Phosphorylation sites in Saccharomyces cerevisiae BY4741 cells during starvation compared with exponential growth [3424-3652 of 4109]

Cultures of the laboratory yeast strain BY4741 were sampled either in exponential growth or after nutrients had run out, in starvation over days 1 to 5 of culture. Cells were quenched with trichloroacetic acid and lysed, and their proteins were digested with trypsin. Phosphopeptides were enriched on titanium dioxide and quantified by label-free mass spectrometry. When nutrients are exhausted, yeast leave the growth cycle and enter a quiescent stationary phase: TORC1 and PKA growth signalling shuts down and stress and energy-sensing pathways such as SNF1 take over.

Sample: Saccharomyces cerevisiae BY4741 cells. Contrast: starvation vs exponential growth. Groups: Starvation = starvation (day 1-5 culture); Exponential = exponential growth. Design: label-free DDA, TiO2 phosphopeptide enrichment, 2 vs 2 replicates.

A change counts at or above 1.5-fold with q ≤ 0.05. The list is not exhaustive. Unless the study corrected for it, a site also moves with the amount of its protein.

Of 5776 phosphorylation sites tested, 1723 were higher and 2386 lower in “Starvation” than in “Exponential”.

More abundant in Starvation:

| gene | residue | accession | factor |
| --- | --- | --- | --- |
| BLM10 | S62 | P43583 | 2.2× |
| BFA1 | S454 | P47113 | 2.2× |
| PSH1 | S403 | Q12161 | 2.2× |
| AIM3 | T861 | P38266 | 2.2× |
| SFL1 | S590 | P20134 | 2.2× |
| TNA1 | S55 | P53322 | 2.2× |
| GSY1 | S651 | P23337 | 2.2× |
| GFA1 | S332 | P14742 | 2.2× |
| RHO5 | S265 | P53879 | 2.2× |
| KCC4 | S707 | P25389 | 2.2× |
| EIS1 | S179 | Q05050 | 2.2× |
| GIP4 | S497 | P39732 | 2.2× |
| DIG1 | S294 | Q03063 | 2.2× |
| GYP5 | S56 | Q12344 | 2.2× |
| CDC1 | S7 | P40986 | 2.2× |
| SFL1 | S220 | P20134 | 2.1× |
| CHS5 | S338 | Q12114 | 2.1× |
| AIM21 | S284 | P40563 | 2.1× |
| RVB2 | T470 | Q12464 | 2.1× |
| DOS2 | S27 | P54858 | 2.1× |
| CTI6 | T177 | Q08923 | 2.1× |
| BAP2 | S19 | P38084 | 2.1× |
| PMD1 | S1289 | P32634 | 2.1× |
| MSC3 | S55 | Q05812 | 2.1× |
| TCO89 | S358 | Q08921 | 2.1× |
| UTP22 | S10 | P53254 | 2.1× |
| NVJ2 | S669 | Q06833 | 2.1× |
| TGL4 | S737 | P36165 | 2.1× |
| IVY1 | S85 | Q04934 | 2.1× |
| SEC7 | T791 | P11075 | 2.1× |
| FRA1 | S14 | Q07825 | 2.1× |
| GRH1 | S155 | Q04410 | 2.1× |
| MIG1 | S302 | P27705 | 2.1× |
| JSN1 | T174 | P47135 | 2.1× |
| SIR3 | S327 | P06701 | 2.1× |
| KES1 | S389 | P35844 | 2.1× |
| HSP104 | S206 | P31539 | 2.1× |
| TMA22 | S63 | P47089 | 2.1× |
| NCS2 | S309 | P53923 | 2.1× |
| CUE4 | S48 | Q04201 | 2.1× |
| RPH1 | S689 | P39956 | 2.1× |
| YCK2 | S69 | P23292 | 2.1× |
| PTK2 | S781 | P47116 | 2.1× |
| MTC1 | S436 | P47018 | 2.1× |
| TY1B-PR3 | S1508 | P0C2J1 | 2.1× |
| TDH3 | T252 | P00359 | 2.1× |
| MDS3 | S698 | P53094 | 2.1× |
| NNK1 | T161 | P36003 | 2.1× |
| PLP2 | S35 | Q12017 | 2.1× |
| SSD1 | T227 | P24276 | 2.1× |
| PIL1 | S45 | P53252 | 2.1× |
| PAN1 | S759 | P32521 | 2.1× |
| ABF1 | S312 | P14164 | 2.1× |
| VAN1 | S25 | P23642 | 2.1× |
| VPS54 | S85 | Q12071 | 2.1× |
| GAT1 | S262 | P43574 | 2.1× |
| REG1 | S778 | Q00816 | 2.1× |
| ORC2 | T217 | P32833 | 2.1× |
| AKL1 | T471 | P38080 | 2.1× |
| SAM1 | S101 | P10659 | 2.1× |
| KKQ8 | S131 | P36004 | 2.1× |
| SWH1 | S394 | P35845 | 2.1× |
| NET1 | S1082 | P47035 | 2.1× |
| MIL1 | T1029 | P43564 | 2.1× |
| RSA3 | S83 and/or T88 | Q05942 | 2× |
| SFI1 | T30 | Q12369 | 2× |
| RTS1 | T242 | P38903 | 2× |
| SAS10 | S485 | Q12136 | 2× |
| VNX1 | T26 | P42839 | 2× |
| UBP7 | S924 | P40453 | 2× |
| YPR148C | S335 | Q06523 | 2× |
| YNL208W | S53 | P40159 | 2× |
| OSH2 | S455 | Q12451 | 2× |
| ACC1 | S2221 | Q00955 | 2× |
| GPR1 | T371 | Q12361 | 2× |
| HMG1 | S583 | P12683 | 2× |
| ABP1 | S291 | P15891 | 2× |
| BEM3 | S423 | P32873 | 2× |
| FLC3 | S687 | P53121 | 2× |
| LHP1 | S19 | P33399 | 2× |
| SLA1 | T818 | P32790 | 2× |
| DNF1 | T58 | P32660 | 2× |
| DNM1 | S629 | P54861 | 2× |
| GBP2 | S13 | P25555 | 2× |
| LSB3 | T384 | P43603 | 2× |
| TPM2 | S157 | P40414 | 2× |
| UTR1 | S499 | P21373 | 2× |
| UBP3 | S400 | Q01477 | 2× |
| DCP2 | S589 | P53550 | 2× |
| MMF1 | S108 | P40185 | 2× |
| SYH1 | S308 | Q02875 | 2× |
| RIM15 | S1595 | P43565 | 2× |
| PAT1 | S78 | P25644 | 2× |
| PAB1 | S405 | P04147 | 2× |
| MSC3 | S155 | Q05812 | 2× |
| TY2B-GR2 | S36 | P0CX64 | 2× |
| NOP10 | S23 | Q6Q547 | 2× |
| COG8 | S410 | Q04632 | 2× |
| RGC1 | S1048 | Q06108 | 2× |
| STE20 | S195 | Q03497 | 2× |
| MSL5 | S93 | Q12186 | 2× |
| MRL1 | S342 | Q06815 | 2× |
| ASK10 | S1095 | P48361 | 2× |
| SAP1 | S415 | P39955 | 2× |
| CUE5 | S91 | Q08412 | 2× |
| NPR1 | S137 | P22211 | 2× |
| FPK1 | S414 | P53739 | 2× |
| AKL1 | T575 | P38080 | 2× |
| NGL3 | S62 | Q03210 | 2× |
| CAB3 | S233 | P36076 | 2× |
| YEF3 | S1039 | P16521 | 2× |
| IDS2 | S147 | P46958 | 2× |
| GYP5 | S25 | Q12344 | 2× |
| ACC1 | S234 | Q00955 | 2× |
| SIP1 | S331 | P32578 | 1.9× |

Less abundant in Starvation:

| gene name | site | accession | factor |
| --- | --- | --- | --- |
| RIM15 | S733 | P43565 | 2.3× |
| NUP145 | S667 | P49687 | 2.3× |
| YDR239C | S313 | Q03780 | 2.3× |
| MUK1 | S173 | Q02866 | 2.3× |
| BNI4 | S349 | P53858 | 2.3× |
| BUD3 | S1500 | P25558 | 2.3× |
| FYV8 | S238 | P46949 | 2.3× |
| REB1 | S355 | P21538 | 2.3× |
| PBI2 | T2 | P0CT04 | 2.3× |
| BBC1 | S103 | P47068 | 2.3× |
| PNO1 | S47 | Q99216 | 2.3× |
| ESF1 | S86 | Q06344 | 2.3× |
| SND1 | S515 | Q04007 | 2.3× |
| YHR097C | S294 | P38809 | 2.3× |
| BUD3 | S1603 | P25558 | 2.3× |
| RRP14 | S232 | P36080 | 2.2× |
| BEM2 | S168 | P39960 | 2.2× |
| ULP1 | S127 | Q02724 | 2.2× |
| MLP1 | S1678 | Q02455 | 2.2× |
| SSN2 | S375 | P38931 | 2.2× |
| RIM15 | S737 | P43565 | 2.2× |
| KIN1 | S593 | P13185 | 2.2× |
| YNG2 | S128 | P38806 | 2.2× |
| YTA6 | S255 | P40328 | 2.2× |
| MSS4 | S341 | P38994 | 2.2× |
| LST4 | S600 | P34239 | 2.2× |
| GYP1 | S107 | Q08484 | 2.2× |
| AKL1 | S1072 | P38080 | 2.2× |
| LDB16 | T180 and/or T184 | P25587 | 2.2× |
| RPL26A | S24 | P05743 | 2.2× |
| MSS4 | S661 | P38994 | 2.2× |
| YGR237C | S401 | P50089 | 2.2× |
| ECM16 | S181 | Q04217 | 2.2× |
| YLR257W | S137 | Q06146 | 2.2× |
| STE20 | S169 | Q03497 | 2.2× |
| TRI1 | S225 | Q05024 | 2.2× |
| YCK3 | S403 | P39962 | 2.2× |
| SAP190 | S581 | P36123 | 2.2× |
| MTC5 | S927 | Q03897 | 2.2× |
| TPI1 | S79 | P00942 | 2.2× |
| BDF1 | S612 | P35817 | 2.2× |
| MUK1 | S176 | Q02866 | 2.2× |
| AHC1 | S505 | Q12433 | 2.2× |
| TDA9 | S603 | Q04545 | 2.2× |
| RPS9B | S184 | P05755 | 2.2× |
| TSC11 | S11 | P40061 | 2.2× |
| FPR3 | S80 | P38911 | 2.2× |
| EUC1 | S237 and/or S249 | Q04461 | 2.2× |
| ZDS2 | S315 | P54786 | 2.2× |
| RPL19B | S91 | P0CX83 | 2.2× |
| MON2 | S567 | P48563 | 2.2× |
| SKG3 | S701 | Q06315 | 2.2× |
| PPZ1 | T171 | P26570 | 2.2× |
| NRP1 | S455 | P32770 | 2.2× |
| BFR1 | S76 | P38934 | 2.2× |
| PUF2 | S198 | Q12221 | 2.2× |
| TKL1 | S335 | P23254 | 2.2× |
| TRM2 | S92 | P33753 | 2.2× |
| PBP2 | S53 | P38151 | 2.2× |
| LDB19 | S798 | Q12502 | 2.2× |
| MBP1 | S221 | P39678 | 2.2× |
| CRN1 | S485 | Q06440 | 2.2× |
| ENT1 | S163 | Q12518 | 2.2× |
| SBE2 | S450 | P42223 | 2.2× |
| FET4 | S48 and/or S53 | P40988 | 2.2× |
| IST2 | S757 | P38250 | 2.2× |
| NUT1 | S257 | P53114 | 2.2× |
| ARE1 | S45 | P25628 | 2.2× |
| SEC3 | S72 | P33332 | 2.2× |
| ZRT3 | S188 | P34240 | 2.2× |
| VAC7 | S602 | P53950 | 2.2× |
| YLR152C | S270 and/or S273 | P54072 | 2.2× |
| PUF4 | S254 | P25339 | 2.2× |
| SWI3 | S210 | P32591 | 2.1× |
| CFD1 | S291 | P40558 | 2.1× |
| SPC105 | S329 | P53148 | 2.1× |
| VHC1 | S915 | P38329 | 2.1× |
| IRS4 | S195 | P36115 | 2.1× |
| VTC2 | S616 | P43585 | 2.1× |
| SSE1 | S384 | P32589 | 2.1× |
| NPA3 | S313 | P47122 | 2.1× |
| LAM5 | T110 | P43560 | 2.1× |
| HPR1 | S673 | P17629 | 2.1× |
| POM34 | T273 | Q12445 | 2.1× |
| BUD4 | S545 | P47136 | 2.1× |
| FAP7 | S188 | Q12055 | 2.1× |
| RAD2 | S367 | P07276 | 2.1× |
| BNI1 | S1170 | P41832 | 2.1× |
| NVJ2 | S720 | Q06833 | 2.1× |
| SEC16 | S681 | P48415 | 2.1× |
| TOP1 | S49 | P04786 | 2.1× |
| RAS2 | S235 | P01120 | 2.1× |
| RPC53 | S138 | P25441 | 2.1× |
| SPB1 | S455 | P25582 | 2.1× |
| MCM7 | T820 | P38132 | 2.1× |
| PAN1 | S1281 | P32521 | 2.1× |
| GIS1 | S747 | Q03833 | 2.1× |
| AVT3 | S59 | P36062 | 2.1× |
| RPN1 | S19 | P38764 | 2.1× |
| DBP10 | T113 | Q12389 | 2.1× |
| PEX30 | S484 | Q06169 | 2.1× |
| NUM1 | S62 | Q00402 | 2.1× |
| SEG2 | S137 | P34250 | 2.1× |
| HEH2 | S158 | Q03281 | 2.1× |
| NUM1 | S2220 | Q00402 | 2.1× |
| ATG13 | S346 | Q06628 | 2.1× |
| SHS1 | S545 | Q07657 | 2.1× |
| SAP155 | S253 | P43612 | 2.1× |
| KRE6 | S122 | P32486 | 2.1× |
| SSD1 | T482 | P24276 | 2.1× |
| SWI4 | S816 | P25302 | 2.1× |
| CRM2 | S751 | Q12275 | 2.1× |
| YNL050C | S55 | P53952 | 2.1× |
| MLF3 | S14 | P32047 | 2.1× |